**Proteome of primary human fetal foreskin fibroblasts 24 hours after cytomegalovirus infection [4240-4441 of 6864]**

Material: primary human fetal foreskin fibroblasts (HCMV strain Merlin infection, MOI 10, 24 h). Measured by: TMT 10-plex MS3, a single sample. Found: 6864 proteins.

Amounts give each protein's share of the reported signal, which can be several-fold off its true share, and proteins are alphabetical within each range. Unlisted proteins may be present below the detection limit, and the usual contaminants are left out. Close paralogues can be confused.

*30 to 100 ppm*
- Acyl-CoA dehydrogenase family member 10 (ACAD10) [Q6JQN1]
- A disintegrin and metalloproteinase with thrombospondin motifs 1 (ADAMTS1) [Q9UHI8]
- Succinate-semialdehyde dehydrogenase, mitochondrial (ALDH5A1) [P51649]
- RNA demethylase ALKBH5 (ALKBH5) [Q6P6C2]
- Ankyrin-2 (ANK2) [Q01484]
- Cotranscriptional regulator ARB2A (ARB2A) [Q8WUF8]
- ADP-ribosylation factor GTPase-activating protein 2 (ARFGAP2) [Q8N6H7]
- Rho GTPase-activating protein 5 (ARHGAP5) [Q13017]
- AT-rich interactive domain-containing protein 4A (ARID4A) [P29374]
- ARL14 effector protein (ARL14EP) [Q8N8R7]
- Atrophin-1 (ATN1) [P54259]
- Aurora kinase A (AURKA) [O14965]
- Aurora kinase B (AURKB) [Q96GD4]
- Basal cell adhesion molecule (BCAM) [P50895]
- B-cell CLL/lymphoma 7 protein family member B (BCL7B) [Q9BQE9]
- Flavin reductase (NADPH) (BLVRB) [P30043]
- F-actin-uncapping protein LRRC16A (CARMIL1) [Q5VZK9]
- Caveolae-associated protein 2 (CAVIN2) [O95810]
- G2/mitotic-specific cyclin-B1 (CCNB1) [P14635]
- Copper chaperone for superoxide dismutase (CCS) [O14618]
- M-phase inducer phosphatase 1 (CDC25A) [P30304]
- Charged multivesicular body protein 3 (CHMP3) [Q9Y3E7]
- Chondroitin sulfate synthase 2 (CHPF) [Q8IZ52]
- Chromosome transmission fidelity protein 18 homolog (CHTF18) [Q8WVB6]
- Protein CLEC16A (CLEC16A) [Q2KHT3]
- Circadian locomoter output cycles protein kaput (CLOCK) [O15516]
- Calsyntenin-1 (CLSTN1) [O94985]
- Cap-specific mRNA (nucleoside-2'-O-)-methyltransferase 2 (CMTR2) [Q8IYT2]
- CCR4-NOT transcription complex subunit 7 (CNOT7) [Q9UIV1]
- Cytochrome c oxidase assembly factor 6 homolog (COA6) [Q5JTJ3]
- Conserved oligomeric Golgi complex subunit 8 (COG8) [Q96MW5]
- Collagen alpha-1(VIII) chain (COL8A1) [P27658]
- Coronin-2A (CORO2A) [Q92828]
- Inactive carboxypeptidase-like protein X2 (CPXM2) [Q8N436]
- Cyclic AMP-responsive element-binding protein 1 (CREB1) [P16220]
- Adapter molecule crk (CRK) [P46108]
- Cysteine and glycine-rich protein 2 (CSRP2) [Q16527]
- Cystatin-B (CSTB) [P04080]
- Cytochrome b5 type B (CYB5B) [O43169]
- Cytochrome P450 2U1 (CYP2U1) [Q7Z449]
- CXXC motif containing zinc binding protein (CZIB) [Q9NWV4]
- D-2-hydroxyglutarate dehydrogenase, mitochondrial (D2HGDH) [Q8N465]
- Density-regulated protein (DENR) [O43583]
- Divergent protein kinase domain 2A (DIPK2A) [Q8NDZ4]
- DNA methyltransferase 1-associated protein 1 (DMAP1) [Q9NPF5]
- DnaJ homolog subfamily B member 6 (DNAJB6) [O75190]
- Zinc finger protein DPF3 (DPF3) [Q92784]
- Dr1-associated corepressor (DRAP1) [Q14919]
- EF-hand domain-containing protein D1 (EFHD1) [Q9BUP0]
- RNA polymerase II elongation factor ELL2 (ELL2) [O00472]
- Elongator complex protein 1 (ELP1) [O95163]
- Protein 4.1 (EPB41) [P11171]
- Coagulation factor VIII (F8) [P00451]
- Protein FAM210A (FAM210A) [Q96ND0]
- FERM, ARHGEF and pleckstrin domain-containing protein 2 (FARP2) [O94887]
- Filamin-binding LIM protein 1 (FBLIM1) [Q8WUP2]
- F-box/LRR-repeat protein 20 (FBXL20) [Q96IG2]
- F-box only protein 11 (FBXO11) [Q86XK2]
- Farnesyl pyrophosphate synthase (FDPS) [P14324]
- Protein adenylyltransferase FICD (FICD) [Q9BVA6]
- Polypeptide N-acetylgalactosaminyltransferase 6 (GALNT6) [Q8NCL4]
- Glycosyltransferase 8 domain-containing protein 1 (GLT8D1) [Q68CQ7]
- Glucocorticoid modulatory element-binding protein 1 (GMEB1) [Q9Y692]
- Vesicle transport protein GOT1B (GOLT1B) [Q9Y3E0]
- Golgi reassembly-stacking protein 1 (GORASP1) [Q9BQQ3]
- Protein Aster-B (GRAMD1B) [Q3KR37]
- General transcription factor IIH subunit 4 (GTF2H4) [Q92759]
- Probable E3 ubiquitin-protein ligase HERC1 (HERC1) [Q15751]
- Protein-S-isoprenylcysteine O-methyltransferase (ICMT) [O60725]
- Isopentenyl-diphosphate Delta-isomerase 1 (IDI1) [Q13907]
- Interferon gamma receptor 1 (IFNGR1) [P15260]
- NF-kappa-B essential modulator (IKBKG) [Q9Y6K9]
- Protein IMPACT (IMPACT) [Q9P2X3]
- Importin-8 (IPO8) [O15397]
- Integrin alpha-11 (ITGA11) [Q9UKX5]
- Integral membrane protein 2B (ITM2B) [Q9Y287]
- Histone acetyltransferase KAT7 (KAT7) [O95251]
- BTB/POZ domain-containing protein KCTD9 (KCTD9) [Q7L273]
- LanC-like protein 2 (LANCL2) [Q9NS86]
- Lipid droplet-associated hydrolase (LDAH) [Q9H6V9]
- RNA polymerase-associated protein LEO1 (LEO1) [Q8WVC0]
- Protein lin-7 homolog C (LIN7C) [Q9NUP9]
- Serine/threonine-protein kinase LMTK2 (LMTK2) [Q8IWU2]
- U6 snRNA-associated Sm-like protein LSm7 (LSM7) [Q9UK45]
- ADP-ribose glycohydrolase MACROD1 (MACROD1) [Q9BQ69]
- Mitogen-activated protein kinase 10 (MAPK10) [P53779]
- Mannan-binding lectin serine protease 1 (MASP1) [P48740]
- Microtubule-associated serine/threonine-protein kinase 4 (MAST4) [O15021]
- Acyl-coenzyme A thioesterase MBLAC2 (MBLAC2) [Q68D91]
- MTOR-associated protein MEAK7 (MEAK7) [Q6P9B6]
- Mediator of RNA polymerase II transcription subunit 30 (MED30) [Q96HR3]
- Mediator of RNA polymerase II transcription subunit 31 (MED31) [Q9Y3C7]
- Tyrosine-protein kinase Mer (MERTK) [Q12866]
- N(6)-adenosine-methyltransferase non-catalytic subunit METTL14 (METTL14) [Q9HCE5]
- Microsomal glutathione S-transferase 1 (MGST1) [P10620]
- E3 ubiquitin-protein ligase MIB1 (MIB1) [Q86YT6]
- MHC class I polypeptide-related sequence A (MICA) [Q29983]
- Macrophage migration inhibitory factor (MIF) [P14174]
- MIF4G domain-containing protein (MIF4GD) [A9UHW6]
- MMS19 nucleotide excision repair protein homolog (MMS19) [Q96T76]
- MOB-like protein phocein (MOB4) [Q9Y3A3]
- Mannose-P-dolichol utilization defect 1 protein (MPDU1) [O75352]
- Large ribosomal subunit protein uL18m (MRPL18) [Q9H0U6]
- Small ribosomal subunit protein bS18m (MRPS18C) [Q9Y3D5]
- Mitochondrial transcription rescue factor 1 (MTRES1) [Q9P0P8]
- NAD kinase 2, mitochondrial (NADK2) [Q4G0N4]
- Condensin complex subunit 3 (NCAPG) [Q9BPX3]
- E3 ubiquitin-protein ligase NEDD4 (NEDD4) [P46934]
- Neuronal growth regulator 1 (NEGR1) [Q7Z3B1]
- Transcriptional repressor NF-X1 (NFX1) [Q12986]
- Nuclear transcription factor Y subunit gamma (NFYC) [Q13952]
- Notchless protein homolog 1 (NLE1) [Q9NVX2]
- Nucleolar MIF4G domain-containing protein 1 (NOM1) [Q5C9Z4]
- GTPase NRas (NRAS) [P01111]
- Cytosolic purine 5'-nucleotidase (NT5C2) [P49902]
- Obscurin-like protein 1 (OBSL1) [O75147]
- Proteasomal ATPase-associated factor 1 (PAAF1) [Q9BRP4]
- Protein mono-ADP-ribosyltransferase PARP16 (PARP16) [Q8N5Y8]
- Phosducin-like protein 3 (PDCL3) [Q9H2J4]
- Pyridoxal kinase (PDXK) [O00764]
- Peroxisomal biogenesis factor 19 (PEX19) [P40855]
- 6-phosphofructo-2-kinase/fructose-2,6-bisphosphatase 3 (PFKFB3) [Q16875]
- Glycerol-3-phosphate phosphatase (PGP) [A6NDG6]
- Phosphatidylinositol 4-kinase type 2-beta (PI4K2B) [Q8TCG2]
- E3 SUMO-protein ligase PIAS1 (PIAS1) [O75925]
- Progesterone-induced-blocking factor 1 (PIBF1) [Q8WXW3]
- Pyruvate kinase PKLR (PKLR) [P30613]
- 1-phosphatidylinositol 4,5-bisphosphate phosphodiesterase delta-1 (PLCD1) [P51178]
- DNA-directed RNA polymerase II subunit RPB4 (POLR2D) [O15514]
- 5'-AMP-activated protein kinase subunit gamma-2 (PRKAG2) [Q9UGJ0]
- PH and SEC7 domain-containing protein 3 (PSD3) [Q9NYI0]
- Protein-tyrosine kinase 2-beta (PTK2B) [Q14289]
- Dihydropteridine reductase (QDPR) [P09417]
- Ras-related protein Rab-7L1 (RAB29) [O14966]
- Ras-related protein Rab-3B (RAB3B) [P20337]
- Cell cycle checkpoint protein RAD1 (RAD1) [O60671]
- Retinol dehydrogenase 13 (RDH13) [Q8NBN7]
- ATP-dependent DNA helicase Q5 (RECQL5) [O94762]
- Transcription factor p65 (RELA) [Q04206]
- Oligoribonuclease, mitochondrial (REXO2) [Q9Y3B8]
- Regulator of G-protein signaling 10 (RGS10) [O43665]
- Serine/threonine-protein kinase RIO2 (RIOK2) [Q9BVS4]
- Membrane glycoprotein RL11 (RL11) [Q6SWD1] from Human cytomegalovirus
- Zinc finger protein Rlf (RLF) [Q13129]
- Ribonuclease H2 subunit B (RNASEH2B) [Q5TBB1]
- Ribosomal protein S6 kinase alpha-2 (RPS6KA2) [Q15349]
- Ribosomal RNA-processing protein 8 (RRP8) [O43159]
- Replication termination factor 2 (RTF2) [Q9BY42]
- Protein S100-A16 (S100A16) [Q96FQ6]
- Protein SAAL1 (SAAL1) [Q96ER3]
- Small COPII coat GTPase SAR1A (SAR1A) [Q9NR31]
- Syndecan-4 (SDC4) [P31431]
- Sentrin-specific protease 1 (SENP1) [Q9P0U3]
- Sentrin-specific protease 5 (SENP5) [Q96HI0]
- ADP/ATP translocase 4 (SLC25A31) [Q9H0C2]
- Solute carrier family 2, facilitated glucose transporter member 1 (SLC2A1) [P11166]
- Pre-mRNA-splicing factor SLU7 (SLU7) [O95391]
- Nonsense-mediated mRNA decay factor SMG9 (SMG9) [Q9H0W8]
- Sorting nexin-33 (SNX33) [Q8WV41]
- Protein SSXT (SS18) [Q15532]
- RNA polymerase II subunit A C-terminal domain phosphatase SSU72 (SSU72) [Q9NP77]
- Signal transducing adapter molecule 2 (STAM2) [O75886]
- STE20/SPS1-related proline-alanine-rich protein kinase (STK39) [Q9UEW8]
- Transcription initiation factor TFIID subunit 1 (TAF1) [P21675]
- RISC-loading complex subunit TARBP2 (TARBP2) [Q15633]
- Terminal nucleotidyltransferase 4B (TENT4B) [Q8NDF8]
- Thrombospondin-2 (THBS2) [P35442]
- THO complex subunit 6 (THOC6) [Q86W42]
- Transmembrane protein 126A (TMEM126A) [Q9H061]
- Tumor necrosis factor alpha-induced protein 8 (TNFAIP8) [O95379]
- Apoptosis-stimulating of p53 protein 2 (TP53BP2) [Q13625]
- Tumor protein p63-regulated gene 1-like protein (TPRG1L) [Q5T0D9]
- EKC/KEOPS complex subunit TPRKB (TPRKB) [Q9Y3C4]
- Taperin (TPRN) [Q4KMQ1]
- Tripartite motif-containing protein 14 (TRIM14) [Q14142]
- Tetratricopeptide repeat protein 1 (TTC1) [Q99614]
- Titin (TTN) [Q8WZ42]
- Tubulin beta chain (TUBB) [P07437]
- Gamma-tubulin complex component 2 (TUBGCP2) [Q9BSJ2]
- Thymidylate synthase (TYMS) [P04818]
- UDP-N-acetylhexosamine pyrophosphorylase-like protein 1 (UAP1L1) [Q3KQV9]
- Ubiquitin-conjugating enzyme E2 J2 (UBE2J2) [Q8N2K1]
- Ubiquitin-like protein 4A (UBL4A) [P11441]
- Ubiquitin-fold modifier-conjugating enzyme 1 (UFC1) [Q9Y3C8]
- Ceramide glucosyltransferase (UGCG) [Q16739]
- Uncharacterized protein UL14 (UL14) [Q6SWB7] from Human cytomegalovirus
- Protein UL16 (UL16) [F5HG68] from Human cytomegalovirus
- Apoptosis inhibitor UL38 (UL38) [F5HG98] from Human cytomegalovirus
- UL16-binding protein 1 (ULBP1) [Q9BZM6]
- Protein unc-13 homolog B (UNC13B) [O14795]
- Regulator of nonsense transcripts 3B (UPF3B) [Q9BZI7]
- Ubiquitin carboxyl-terminal hydrolase 22 (USP22) [Q9UPT9]
- Vesicle-associated membrane protein 1 (VAMP1) [P23763]
- Vezatin (VEZT) [Q9HBM0]
- Vacuolar protein sorting-associated protein 33B (VPS33B) [Q9H267]
- Vacuolar protein-sorting-associated protein 36 (VPS36) [Q86VN1]
- WASH complex subunit 3 (WASHC3) [Q9Y3C0]
- tRNA (guanine-N(7)-)-methyltransferase non-catalytic subunit WDR4 (WDR4) [P57081]
- GATOR2 complex protein WDR59 (WDR59) [Q6PJI9]
- Zinc finger CCHC domain-containing protein 9 (ZCCHC9) [Q8N567]
- Zinc finger protein-like 1 (ZFPL1) [O95159]
- U2 small nuclear ribonucleoprotein auxiliary factor 35 kDa subunit-related protein 2 (ZRSR2) [Q15696]